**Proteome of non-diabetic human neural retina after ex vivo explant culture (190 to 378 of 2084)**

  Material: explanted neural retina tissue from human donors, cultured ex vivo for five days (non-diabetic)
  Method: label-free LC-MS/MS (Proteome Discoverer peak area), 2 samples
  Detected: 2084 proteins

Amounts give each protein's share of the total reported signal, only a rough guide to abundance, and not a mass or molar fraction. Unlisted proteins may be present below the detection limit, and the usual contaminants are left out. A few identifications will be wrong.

190. HINT1 (Adenosine 5'-monophosphoramidase HINT1) — 0.057%
191. GLO1 (Lactoylglutathione lyase) — 0.057%
192. MAP1B (Microtubule-associated protein 1B) — 0.057%
193. ANXA6 (Annexin A6) — 0.057%
194. ATP6V1B2 (V-type proton ATPase subunit B, brain isoform) — 0.057%
195. SOD2 (Superoxide dismutase) — 0.056%
196. ACTN4 (Alpha-actinin-4) — 0.056%
197. MARCKS (Myristoylated alanine-rich C-kinase substrate) — 0.056%
198. NSF (Vesicle-fusing ATPase) — 0.056%
199. ALDH9A1 (4-trimethylaminobutyraldehyde dehydrogenase) — 0.056%
200. HSPG2 (Basement membrane-specific heparan sulfate proteoglycan core protein) — 0.056%, detected in 1 of 2
201. HNRNPL (Heterogeneous nuclear ribonucleoprotein L) — 0.056%
202. ATP6V1A (V-type proton ATPase catalytic subunit A) — 0.055%
203. PFN1 (Profilin-1) — 0.055%
204. PRDX5 (Peroxiredoxin-5, mitochondrial) — 0.055%
205. HMGB1 (High mobility group protein B1) — 0.055%
206. STXBP1 (Syntaxin-binding protein 1) — 0.055%
207. GNB3 (Guanine nucleotide-binding protein G(I)/G(S)/G(T) subunit beta-3) — 0.054%
208. RHOC (Ras homolog gene family, member C) — 0.054%
209. LAMB2 (Laminin subunit beta-2) — 0.053%, detected in 1 of 2
210. HNRNPH1 (Heterogeneous nuclear ribonucleoprotein H) — 0.053%
211. HSPA12A (Heat shock 70 kDa protein 12A) — 0.053%
212. HSPD1 (60 kDa heat shock protein, mitochondrial) — 0.053%
213. RAN (GTP-binding nuclear protein Ran) — 0.052%
214. HDGFL2 (Hepatoma-derived growth factor-related protein 2) — 0.052%
215. IMPG1 (Interphotoreceptor matrix proteoglycan 1) — 0.052%, detected in 1 of 2
216. HSPA9 (Stress-70 protein, mitochondrial) — 0.051%
217. TAGLN2 (Transgelin-2) — 0.051%
218. ADH5 (Alcohol dehydrogenase class-3) — 0.05%
219. CADM1 (Cell adhesion molecule 1) — 0.05%
220. XRCC6 (X-ray repair cross-complementing protein 6) — 0.05%
221. CNDP2 (Cytosolic non-specific dipeptidase) — 0.05%
222. DBI (Acyl-CoA-binding protein) — 0.049%
223. HMGA1 (High mobility group protein HMG-I/HMG-Y) — 0.049%
224. HK1 (Hexokinase-1) — 0.049%
225. FSCN1 (Fascin) — 0.048%
226. RHOA (Transforming protein RhoA) — 0.048%
227. XRCC5 (X-ray repair cross-complementing protein 5) — 0.047%
228. TINAGL1 (Tubulointerstitial nephritis antigen-like) — 0.047%, detected in 1 of 2
229. CLU (Clusterin) — 0.047%
230. CS (Citrate synthase) — 0.047%
231. GLUD1 (Glutamate dehydrogenase 1, mitochondrial) — 0.046%
232. ACTR1A (Alpha-centractin) — 0.046%
233. ME1 (NADP-dependent malic enzyme) — 0.046%
234. MT1X (Metallothionein-1X) — 0.046%
235. CAP1 (Adenylyl cyclase-associated protein 1) — 0.046%
236. HSP90AB4P (Putative heat shock protein HSP 90-beta 4) — 0.046%
237. COL18A1 (Collagen alpha-1(XVIII) chain) — 0.046%, detected in 1 of 2
238. H1-10 (Histone H1.10) — 0.045%
239. RAB1B (Ras-related protein Rab-1B) — 0.045%
240. RAB1A (Ras-related protein Rab-1A) — 0.045%
241. PNP (Purine nucleoside phosphorylase) — 0.044%
242. MT2A (Metallothionein-2) — 0.044%
243. QDPR (Dihydropteridine reductase) — 0.044%
244. RAB12 (Ras-related protein Rab-12) — 0.044%
245. ACO2 (Aconitate hydratase, mitochondrial) — 0.043%
246. COX5B (Cytochrome c oxidase subunit 5B, mitochondrial) — 0.043%
247. ACTN1 (Alpha-actinin-1) — 0.043%
248. PHB1 (Prohibitin 1) — 0.043%
249. THY1 (Thy-1 membrane glycoprotein) — 0.042%
250. ARL3 (ADP-ribosylation factor-like protein 3) — 0.042%
251. SCRN1 (Secernin-1) — 0.041%
252. PGRMC1 (Membrane-associated progesterone receptor component 1) — 0.041%
253. UQCRC2 (Cytochrome b-c1 complex subunit 2, mitochondrial) — 0.041%
254. PCBP2 (Poly(rC)-binding protein 2) — 0.041%
255. VAMP2 (Vesicle-associated membrane protein 2) — 0.041%
256. ATP5PO (ATP synthase peripheral stalk subunit OSCP, mitochondrial) — 0.041%
257. COX7A2 (Cytochrome c oxidase subunit 7A2, mitochondrial) — 0.041%
258. ARHGDIA (Rho GDP-dissociation inhibitor 1) — 0.041%
259. CCT5 (T-complex protein 1 subunit epsilon) — 0.041%
260. SPTBN1 (Spectrin beta chain, non-erythrocytic 1) — 0.041%
261. HSPE1 (10 kDa heat shock protein, mitochondrial) — 0.04%
262. EEF2 (Elongation factor 2) — 0.04%
263. MT1G (Metallothionein-1G) — 0.04%
264. HSP90B1 (Endoplasmin) — 0.04%
265. HNRNPR (Heterogeneous nuclear ribonucleoprotein R) — 0.039%
266. COX6B1 (Cytochrome c oxidase subunit 6B1) — 0.039%
267. UNC119B (Protein unc-119 homolog B) — 0.039%
268. UBA1 (Ubiquitin-like modifier-activating enzyme 1) — 0.039%
269. HNRNPH2 (Heterogeneous nuclear ribonucleoprotein H2) — 0.039%
270. NAP1L1 (Nucleosome assembly protein 1-like 1) — 0.039%
271. PRDX4 (Peroxiredoxin-4) — 0.039%
272. CSTB (Cystatin-B) — 0.038%
273. PCBP1 (Poly(rC)-binding protein 1) — 0.038%
274. RAC1 (Ras-related C3 botulinum toxin substrate 1) — 0.038%
275. WDR1 (WD repeat-containing protein 1) — 0.038%
276. EPB41L3 (Band 4.1-like protein 3) — 0.038%
277. S100A1 (Protein S100-A1) — 0.038%
278. NME1-NME2 (Nucleoside diphosphate kinase) — 0.038%
279. NME1 (Nucleoside diphosphate kinase A) — 0.038%
280. SYT1 (Synaptotagmin-1) — 0.037%
281. PFKP (ATP-dependent 6-phosphofructokinase, platelet type) — 0.037%
282. LAMC1 (Laminin subunit gamma-1) — 0.037%, detected in 1 of 2
283. MAPK1 (Mitogen-activated protein kinase 1) — 0.036%
284. GNA13 (Guanine nucleotide-binding protein subunit alpha-13) — 0.036%, detected in 1 of 2
285. PCBP3 (Poly(rC)-binding protein 3) — 0.036%
286. HSD17B12 (Very-long-chain 3-oxoacyl-CoA reductase) — 0.036%
287. SRP14 (Signal recognition particle 14 kDa protein) — 0.036%
288. DNM1 (Dynamin-1) — 0.036%
289. AKAP12 (A-kinase anchor protein 12) — 0.036%
290. MSN (Moesin) — 0.036%
291. PDC (Phosducin) — 0.035%
292. RAB10 (Ras-related protein Rab-10) — 0.035%
293. FHL1 (Four and a half LIM domains 1) — 0.035%
294. ATP5PD (ATP synthase peripheral stalk subunit d, mitochondrial) — 0.035%
295. UQCRC1 (Cytochrome b-c1 complex subunit 1, mitochondrial) — 0.035%
296. CLTCL1 (Clathrin heavy chain 2) — 0.034%
297. CALB1 (Calbindin) — 0.034%
298. DDAH2 (Putative hydrolase DDAH2) — 0.034%
299. MTPN (Myotrophin) — 0.034%
300. HNRNPA0 (Heterogeneous nuclear ribonucleoprotein A0) — 0.034%
301. NID1 (Nidogen-1) — 0.034%, detected in 1 of 2
302. SEPTIN7 (Septin-7) — 0.033%
303. HSPE1-MOB4 (Protein HSPE1-MOB4) — 0.033%
304. GANAB (Neutral alpha-glucosidase AB) — 0.033%
305. RAB3A (Ras-related protein Rab-3A) — 0.033%
306. TF (Serotransferrin) — 0.033%
307. RDX (Radixin) — 0.033%
308. RAB35 (Ras-related protein Rab-35) — 0.033%
309. GOT1 (Aspartate aminotransferase, cytoplasmic) — 0.033%
310. PPIB (Peptidyl-prolyl cis-trans isomerase B) — 0.033%
311. RPLP1 (Large ribosomal subunit protein P1) — 0.033%
312. UQCRFS1 (Cytochrome b-c1 complex subunit Rieske, mitochondrial) — 0.033%
313. LMNB2 (Lamin B2, isoform CRA_a) — 0.033%
314. VCP (Transitional endoplasmic reticulum ATPase) — 0.033%
315. BSG (Basigin) — 0.033%
316. CAND1 (Cullin-associated NEDD8-dissociated protein 1) — 0.033%
317. HSPB6 (Heat shock protein beta-6) — 0.032%
318. SERPINB6 (Serpin B6) — 0.032%
319. EZR (Ezrin) — 0.032%
320. HNRNPM (Heterogeneous nuclear ribonucleoprotein M) — 0.032%
321. PGM1 (Phosphoglucomutase-1) — 0.032%
322. AKR7A2 (Aflatoxin B1 aldehyde reductase member 2) — 0.032%
323. SFPQ (Splicing factor, proline- and glutamine-rich) — 0.031%
324. GUK1 (Guanylate kinase) — 0.031%
325. IDH3A (Isocitrate dehydrogenase [NAD] subunit alpha, mitochondrial) — 0.031%
326. NDUFB1 (NADH dehydrogenase [ubiquinone] 1 beta subcomplex subunit 1) — 0.031%, detected in 1 of 2
327. DKFZp686J1372 (Epididymis luminal protein 189) — 0.031%
328. RPLP2 (Large ribosomal subunit protein P2) — 0.031%
329. NDUFA4 (Cytochrome c oxidase subunit NDUFA4) — 0.031%
330. LGALS3 (Galectin-3) — 0.03%
331. AKR1C2 (Aldo-keto reductase family 1 member C2) — 0.03%
332. UNC119 (Protein unc-119 homolog A) — 0.03%
333. HDGFL3 (Hepatoma-derived growth factor-related protein 3) — 0.03%
334. GLS (Glutaminase kidney isoform, mitochondrial) — 0.03%
335. COX4I1 (Cytochrome c oxidase subunit 4 isoform 1, mitochondrial) — 0.029%
336. MECP2 (Methyl-CpG-binding protein 2) — 0.029%
337. IGHG1 (Ig gamma-1 chain C region) — 0.029%, detected in 1 of 2
338. PHB2 (Prohibitin-2) — 0.029%
339. RAB8A (Ras-related protein Rab-8A) — 0.029%
340. CUTA (Protein CutA) — 0.029%
341. SDHA (Succinate dehydrogenase [ubiquinone] flavoprotein subunit, mitochondrial) — 0.029%
342. RAB8B (Ras-related protein Rab-8B) — 0.029%
343. Em:AP000351.3 (Em:AP000351.3 protein) — 0.029%, detected in 1 of 2
344. NEDD8 (Ubiquitin-like protein NEDD8) — 0.029%
345. SET (Protein SET) — 0.029%
346. SEC14L3 (SEC14-like protein 3) — 0.029%
347. CCT3 (T-complex protein 1 subunit gamma) — 0.028%
348. MYH9 (Myosin-9) — 0.028%
349. CCT2 (T-complex protein 1 subunit beta) — 0.028%
350. CCT6A (T-complex protein 1 subunit zeta) — 0.028%
351. GSN (Gelsolin) — 0.028%
352. HSPB1 (Heat shock protein beta-1) — 0.028%
353. CTSD (Cathepsin D) — 0.028%
354. SYNCRIP (Heterogeneous nuclear ribonucleoprotein Q) — 0.028%
355. PRDX3 (Thioredoxin-dependent peroxide reductase, mitochondrial) — 0.027%
356. CBR1 (Carbonyl reductase [NADPH] 1) — 0.027%
357. CD44 (CD44 antigen) — 0.027%
358. MAPK3 (Mitogen-activated protein kinase 3) — 0.026%
359. G6PD (Glucose-6-phosphate 1-dehydrogenase) — 0.026%
360. ATP4A (Potassium-transporting ATPase alpha chain 1) — 0.026%
361. CNP (2',3'-cyclic-nucleotide 3'-phosphodiesterase) — 0.026%
362. CTBP2 (C-terminal-binding protein 2) — 0.026%
363. CADM2 (Cell adhesion molecule 2) — 0.026%
364. DSTN (Destrin) — 0.026%
365. UBE2Z (Ubiquitin-conjugating enzyme E2 Z) — 0.026%, detected in 1 of 2
366. ERLIN2 (Erlin-2) — 0.026%
367. BANF1 (Barrier-to-autointegration factor) — 0.025%
368. PPP2R1A (Serine/threonine-protein phosphatase 2A 65 kDa regulatory subunit A alpha isoform) — 0.025%
369. SEPTIN2 (Septin-2) — 0.025%
370. RPS16 (Small ribosomal subunit protein uS9) — 0.025%
371. UQCRH (Cytochrome b-c1 complex subunit 6, mitochondrial) — 0.025%
372. LAMA5 (Laminin subunit alpha-5) — 0.025%, detected in 1 of 2
373. NAP1L4 (Nucleosome assembly protein 1-like 4) — 0.025%
374. AKR1B1 (Aldo-keto reductase family 1 member B1) — 0.025%
375. RPS24 (40S ribosomal protein S24) — 0.025%
376. RAP1B (Ras-related protein Rap-1b) — 0.025%
377. RAB7A (Ras-related protein Rab-7a) — 0.025%
378. APEX1 (DNA repair nuclease/redox regulator APEX1) — 0.025%